Proteins in surgically removed herniated human intervertebral disc tissue [1-277 of 1388]

Intervertebral disc tissue was taken during surgery from people with a protruding (herniated) disc. In this study the material serves as the non-infectious comparison for disc-region tissue from spinal tuberculosis. Proteins were extracted with a detergent buffer, digested with trypsin and quantified label-free.

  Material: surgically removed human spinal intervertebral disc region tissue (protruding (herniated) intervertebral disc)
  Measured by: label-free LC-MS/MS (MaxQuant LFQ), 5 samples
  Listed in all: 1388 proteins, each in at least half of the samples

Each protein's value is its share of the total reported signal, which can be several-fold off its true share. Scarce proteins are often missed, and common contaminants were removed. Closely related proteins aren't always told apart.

rank	gene name	protein name	abundance (%)
1	FN1	Fibronectin	5.5
2	GAPDH	Glyceraldehyde-3-phosphate dehydrogenase	5
3	PRELP	Prolargin	4.5
4	DCN	Decorin	3.7
5	CILP	Cartilage intermediate layer protein 1	3.7
6	CLU	Clusterin	3.3
7	BGN	Biglycan	2.8
8	OGN	Mimecan	2.4
9	PRG4	Proteoglycan 4	2.4
10	APOB	Apolipoprotein B-100	2
11	C3	Complement C3	1.9
12	CILP2	Cartilage intermediate layer protein 2	1.8
13	HBA2		1.7
14	PKM	Pyruvate kinase PKM	1.7
15	SERPINA1	Alpha-1-antitrypsin	1.6
16	MIF	Macrophage migration inhibitory factor	1.5
17	HBD	Hemoglobin subunit delta	1.4
18	COMP	Cartilage oligomeric matrix protein	1.4
19	RNASE4	Ribonuclease 4	1.3
20	CHAD	Chondroadherin	1.3
21	VIM	Vimentin	1.1
22	H3C15/H3C1/H3-4/…	Histone H3.2	1.1
23	FMOD	Fibromodulin	1.1
24	IGHM	Immunoglobulin heavy constant mu	1.1
25	VTN	Vitronectin	1.1
26	H2AC20/H2AC18/H2AJ/…	Histone H2A type 2-C	1
27	DEFA3	Neutrophil defensin 3	0.99
28	Q8NEJ1	Ig-like domain-containing protein	0.96
29	CTSG	Cathepsin G	0.93
30	SPTA1	Spectrin alpha chain, erythrocytic 1	0.93
31	APOA1	Apolipoprotein A-I	0.85
32	SPTB	Spectrin beta chain, erythrocytic	0.85
33	ACAN	Aggrecan core protein	0.84
34	MPO	Myeloperoxidase	0.77
35	LUM	Lumican	0.76
36	FGB	Fibrinogen beta chain	0.76
37	H4C1	Histone H4	0.74
38	LYZ	Lysozyme C	0.74
39	LDHA	L-lactate dehydrogenase A chain	0.59
40	PLA2G2A	Phospholipase A2, membrane associated	0.59
41	AZU1	Azurocidin	0.58
42	MFGE8	Lactadherin	0.58
43	FGA	Fibrinogen alpha chain	0.52
44	FBLN1	Fibulin-1	0.49
45	SLC4A1	Band 3 anion transport protein	0.45
46	DLAT	Dihydrolipoyllysine-residue acetyltransferase component of pyruvate dehydrogenase complex, mitochondrial	0.45
47	APEH	Acylamino-acid-releasing enzyme	0.44
48	SLPI	Antileukoproteinase	0.44
49	APCS	Serum amyloid P-component	0.41
50	HTRA1	Serine protease HTRA1	0.39
51	RAN	GTP-binding nuclear protein Ran	0.36
52	PRDX6	Peroxiredoxin-6	0.36
53	MGP	Matrix Gla protein	0.34
54	SERPINF1	Pigment epithelium-derived factor	0.31
55	APOA4	Apolipoprotein A-IV	0.31
56	F2	Prothrombin	0.31
57	HEL-213	Epididymis luminal protein 213	0.3
58	EPB42	Protein 4.2	0.3
59	VCP	Transitional endoplasmic reticulum ATPase	0.29
60	C4BPA	C4b-binding protein alpha chain	0.29
61	BLVRB	Flavin reductase (NADPH)	0.28
62	H1-4/H1-1	Histone H1.4	0.27
63	EPRS1	Bifunctional glutamate/proline--tRNA ligase	0.25
64	FGG	Fibrinogen gamma chain	0.25
65	ITIH4	Inter-alpha-trypsin inhibitor heavy chain H4	0.24
66	ATIC	Bifunctional purine biosynthesis protein ATIC	0.23
67	LDHB	L-lactate dehydrogenase B chain	0.23
68	EPB41	Protein 4.1	0.23
69	MTHFD1	C-1-tetrahydrofolate synthase, cytoplasmic	0.23
70	AK1	Adenylate kinase isoenzyme 1	0.22
71	PNP	Purine nucleoside phosphorylase	0.22
72	DPT	Dermatopontin	0.21
73	VCAN	Versican core protein	0.19
74	FCN3	Ficolin-3	0.19
75	SERPIND1	Heparin cofactor 2	0.19
76	APOE	Apolipoprotein E	0.19
77	ATP5F1A	ATP synthase F(1) complex subunit alpha, mitochondrial	0.18
78	IGHG3	Immunoglobulin heavy constant gamma 3	0.18
79	ALDH16A1	Aldehyde dehydrogenase family 16 member A1	0.18
80	SERPINE2	Glia-derived nexin	0.18
81	ITIH2	Inter-alpha-trypsin inhibitor heavy chain H2	0.18
82	C9	Complement component C9	0.17
83	SERPINA3	Alpha-1-antichymotrypsin	0.16
84	PGM1	Phosphoglucomutase-1	0.16
85	PRDX2	Peroxiredoxin-2	0.16
86	UBA1	Ubiquitin-like modifier-activating enzyme 1	0.16
87	GOT1	Aspartate aminotransferase, cytoplasmic	0.16
88	CP	Ceruloplasmin	0.15
89	A2M	Alpha-2-macroglobulin	0.15
90	ANG	Angiogenin	0.14
91	HSPA8	Heat shock cognate 71 kDa protein	0.13
92	ACLY	ATP-citrate synthase	0.13
93	PON1	Serum paraoxonase/arylesterase 1	0.13
94	JCHAIN	Immunoglobulin J chain	0.12
95	GART	Trifunctional purine biosynthetic protein adenosine-3	0.12
96	TTR	Transthyretin	0.12
97	MDH1	Malate dehydrogenase, cytoplasmic	0.12
98	HAPLN1	Hyaluronan and proteoglycan link protein 1	0.12
99	PCOLCE2	Procollagen C-endopeptidase enhancer 2	0.12
100	DPP3	Dipeptidyl peptidase 3	0.12
101	CAT	Catalase	0.12
102	CKM	Creatine kinase M-type	0.12
103	ABI3BP	Target of Nesh-SH3	0.11
104	SOD3	Extracellular superoxide dismutase [Cu-Zn]	0.11
105	PLG	Plasminogen	0.11
106	MDH2	Malate dehydrogenase, mitochondrial	0.11
107	COL2A1	Collagen alpha-1(II) chain	0.11
108	PCOLCE	Procollagen C-endopeptidase enhancer 1	0.11
109	ENO1	Alpha-enolase	0.11
110	K4EN30	Beta globin	0.1
111	LOX	Protein-lysine 6-oxidase	0.1
112	GDI2	Rab GDP dissociation inhibitor beta	0.1
113	CCT7	T-complex protein 1 subunit eta	0.099
114	CRYAB	Alpha-crystallin B chain	0.099
115	COL11A2	Collagen alpha-2(XI) chain	0.098
116	PGK1	Phosphoglycerate kinase 1	0.098
117	CLTC	Clathrin heavy chain 1	0.093
118	CLEC3A	C-type lectin domain family 3 member A	0.091
119	H1-5	Histone H1.5	0.09
120	GFUS	GDP-L-fucose synthase	0.086
121	PROS1	Vitamin K-dependent protein S	0.085
122	WDR1	WD repeat-containing protein 1	0.084
123	MYH9	Myosin-9	0.08
124	HSP90B1	Endoplasmin	0.08
125	CNMD	Leukocyte cell-derived chemotaxin 1	0.08
126	PPIA	Peptidyl-prolyl cis-trans isomerase A	0.079
127	NUTF2	Nuclear transport factor 2	0.079
128	MPST	3-mercaptopyruvate sulfurtransferase	0.079
129	EPX	Eosinophil peroxidase	0.078
130	CORO1A	Coronin-1A	0.078
131	LTA4H	Leukotriene A-4 hydrolase	0.076
132	ATP5F1B	ATP synthase F(1) complex subunit beta, mitochondrial	0.076
133	FASN	Fatty acid synthase	0.075
134	PDCD6IP	Programmed cell death 6-interacting protein	0.074
135	CCT5	T-complex protein 1 subunit epsilon	0.072
136	IGFALS	Insulin-like growth factor-binding protein complex acid labile subunit	0.072
137	CA1	Carbonic anhydrase 1	0.071
138	PHB2	Prohibitin-2	0.071
139	CCDC80	Coiled-coil domain-containing protein 80	0.071
140	PF4	Platelet factor 4	0.071
141	Q9UL78	Myosin-reactive immunoglobulin light chain variable region	0.071
142	CFHR1	Complement factor H-related protein 1	0.07
143	RPS18	Small ribosomal subunit protein uS13	0.07
144	SERPINC1	Antithrombin-III	0.066
145	SELENBP1	Methanethiol oxidase	0.065
146	PGD	6-phosphogluconate dehydrogenase, decarboxylating	0.065
147	ACO1	Cytoplasmic aconitate hydratase	0.065
148	EDIL3	EGF-like repeat and discoidin I-like domain-containing protein 3	0.064
149	HP	Haptoglobin	0.064
150	AGT	Angiotensinogen	0.064
151	CDH1	Cadherin 1	0.063
152	LGALS3BP	Galectin-3-binding protein	0.062
153	ESD	S-formylglutathione hydrolase	0.062
154	SMOC1	SPARC-related modular calcium-binding protein 1	0.062
155	PYGL	Glycogen phosphorylase, liver form	0.06
156	PSMA1	Proteasome subunit alpha type-1	0.06
157	GK/GK3	Glycerol kinase	0.059
158	C8B	Complement component C8 beta chain	0.059
159	SLC2A1	Solute carrier family 2, facilitated glucose transporter member 1	0.056
160	SERPINF2	Alpha-2-antiplasmin	0.056
161	KPNB1	Importin subunit beta-1	0.056
162	APOA2	Apolipoprotein A-II	0.055
163	PAFAH1B3	Platelet-activating factor acetylhydrolase IB subunit alpha1	0.054
164	C1QC	Complement C1q subcomponent subunit C	0.054
165	EIF4A1	Eukaryotic initiation factor 4A-I	0.053
166	GPX1	Glutathione peroxidase 1	0.053
167	ADD2	Beta-adducin	0.053
168	PSMC2	26S proteasome regulatory subunit 7	0.052
169	ASAH1	N-acylsphingosine amidohydrolase 1	0.052
170	APRT	Adenine phosphoribosyltransferase	0.052
171	IGFBP5	Insulin-like growth factor-binding protein 5	0.051
172	TF	Serotransferrin	0.051
173	SERPINA5	Plasma serine protease inhibitor	0.051
174	LECT2	Leukocyte cell-derived chemotaxin-2	0.051
175	PFKL	ATP-dependent 6-phosphofructokinase, liver type	0.051
176	CCT2	T-complex protein 1 subunit beta	0.051
177	NAPRT	Nicotinate phosphoribosyltransferase	0.05
178	APOC1	Apolipoprotein C-I	0.049
179	RPL13	Large ribosomal subunit protein eL13	0.049
180	ITIH1	Inter-alpha-trypsin inhibitor heavy chain H1	0.049
181	G6PD	Glucose-6-phosphate 1-dehydrogenase	0.049
182	ACTA1	Actin, alpha skeletal muscle	0.049
183	RPS29	Small ribosomal subunit protein uS14	0.048
184	CCT8	T-complex protein 1 subunit theta	0.048
185	C1QB	Complement C1q subcomponent subunit B	0.047
186	CCT3	T-complex protein 1 subunit gamma	0.047
187	GPLD1	Phosphatidylinositol-glycan-specific phospholipase D	0.046
188	PSMB5	Proteasome subunit beta type-5	0.046
189	BPGM	Bisphosphoglycerate mutase	0.046
190	ACO2	Aconitate hydratase, mitochondrial	0.046
191	LAMA5	Laminin subunit alpha-5	0.046
192	HBB	Hemoglobin subunit beta	0.045
193	RNH1	Ribonuclease inhibitor	0.045
194	LTBP2	Latent-transforming growth factor beta-binding protein 2	0.045
195	EEF1A1P5/EEF1A1	Putative elongation factor 1-alpha-like 3	0.044
196	C5	Complement C5	0.044
197	ATP6V1A	V-type proton ATPase catalytic subunit A	0.044
198	WARS1	Tryptophan--tRNA ligase, cytoplasmic	0.044
199	STOM	Stomatin	0.044
200	HSP90AA1	Heat shock protein HSP 90-alpha	0.043
201	HINT1	Adenosine 5'-monophosphoramidase HINT1	0.043
202	COL6A1	Collagen alpha-1(VI) chain	0.042
203	SERPINB1	Leukocyte elastase inhibitor	0.042
204	HSP90AB1	Heat shock protein HSP 90-beta	0.041
205	DNM2	Dynamin-2	0.039
206	ALAD	Delta-aminolevulinic acid dehydratase	0.039
207	FHL1	Four and a half LIM domains protein 1	0.038
208	CBR1	Carbonyl reductase [NADPH] 1	0.038
209	RPL23A	Large ribosomal subunit protein uL23	0.038
210	FLNA	Filamin-A	0.038
211	FRZB	Secreted frizzled-related protein 3	0.037
212	FCN2	Ficolin-2	0.037
213	TLN1	Talin-1	0.037
214	ACTN1	Alpha-actinin-1	0.037
215	IQGAP1	Ras GTPase-activating-like protein IQGAP1	0.037
216	PSMC4	26S proteasome regulatory subunit 6B	0.036
217	ACTR2	Actin-related protein 2	0.036
218	ATP5PO	ATP synthase peripheral stalk subunit OSCP, mitochondrial	0.036
219	PSMD2	26S proteasome non-ATPase regulatory subunit 2	0.036
220	PSMA6	Proteasome subunit alpha type-6	0.036
221	PHB1	Prohibitin 1	0.035
222	SERPINA4	Kallistatin	0.035
223	ADSL	Adenylosuccinate lyase	0.034
224	PSMA3	Proteasome subunit alpha type-3	0.034
225	ABHD14B	Putative protein-lysine deacylase ABHD14B	0.034
226	ILK	Scaffold protein ILK	0.034
227	SLC25A6	ADP/ATP translocase 3	0.034
228	CXCL12	Stromal cell-derived factor 1	0.034
229	HTRA3	Serine protease HTRA3	0.033
230	EHD4	EH domain-containing protein 4	0.033
231	PGLS	6-phosphogluconolactonase	0.033
232	SAA1	Serum amyloid A-1 protein	0.033
233	CCT6A	T-complex protein 1 subunit zeta	0.033
234	PSMC5	26S proteasome regulatory subunit 8	0.032
235	TPP2	Tripeptidyl-peptidase 2	0.032
236	PKLR	Pyruvate kinase PKLR	0.032
237	EFEMP2	EGF-containing fibulin-like extracellular matrix protein 2	0.032
238	ACTR3	Actin-related protein 3	0.032
239	CA2	Carbonic anhydrase 2	0.031
240	GCLC	Glutamate--cysteine ligase catalytic subunit	0.031
241	PDXP	Chronophin	0.031
242	TANGO2	Transport and Golgi organization protein 2 homolog	0.031
243	NSF	Vesicle-fusing ATPase	0.031
244	ELANE	Neutrophil elastase	0.031
245	ARPC4	Actin-related protein 2/3 complex subunit 4	0.031
246	CAVIN1	Caveolae-associated protein 1	0.03
247	RPL29	Large ribosomal subunit protein eL29	0.03
248	ALDOA	Fructose-bisphosphate aldolase A	0.03
249	RPS19	Small ribosomal subunit protein eS19	0.029
250	HSPD1	60 kDa heat shock protein, mitochondrial	0.028
251	NAMPT	Nicotinamide phosphoribosyltransferase	0.028
252	FSCN1	Fascin	0.028
253	RPS13	Small ribosomal subunit protein uS15	0.028
254	MTAP	S-methyl-5'-thioadenosine phosphorylase	0.028
255	APOC3	Apolipoprotein C-III	0.028
256	HADHA	Trifunctional enzyme subunit alpha, mitochondrial	0.027
257	HHIPL2	HHIP-like protein 2	0.027
258	C1R	Complement C1r subcomponent	0.027
259	HSPG2	Basement membrane-specific heparan sulfate proteoglycan core protein	0.027
260	CCT4	T-complex protein 1 subunit delta	0.026
261	APOD	Apolipoprotein D	0.026
262	FTL	Ferritin light chain	0.026
263	HADHB	Trifunctional enzyme subunit beta, mitochondrial	0.026
264	PYGM	Glycogen phosphorylase, muscle form	0.026
265	PSMA5	Proteasome subunit alpha type-5	0.026
266	PRPS1	Ribose-phosphate pyrophosphokinase 1	0.026
267	YOD1	Ubiquitin thioesterase OTU1	0.025
268	DPYSL3	Dihydropyrimidinase-related protein 3	0.025
269	CD5L	CD5 antigen-like	0.025
270	ST13/ST13P5	Hsc70-interacting protein	0.025
271	B1N7B8	Cryocrystalglobulin CC1 kappa light chain variable region	0.025
272	UGP2	UTP--glucose-1-phosphate uridylyltransferase	0.024
273	PSMD3	26S proteasome non-ATPase regulatory subunit 3	0.024
274	KNG1	Kininogen-1	0.024
275	SOST	Sclerostin	0.024
276	COL1A2	Collagen alpha-2(I) chain	0.024
277	RPIA	Ribose-5-phosphate isomerase	0.024

Many of the most abundant rows are extracellular matrix proteins of disc and cartilage, including prolargin, decorin, biglycan, mimecan, cartilage intermediate layer proteins 1 and 2, COMP, chondroadherin, fibromodulin and aggrecan. Surgical tissue carries blood, so hemoglobin, erythrocyte spectrins, band 3, fibrinogen and apolipoproteins also rank high. Neutrophil granule proteins such as defensin 3, myeloperoxidase and cathepsin G are also present.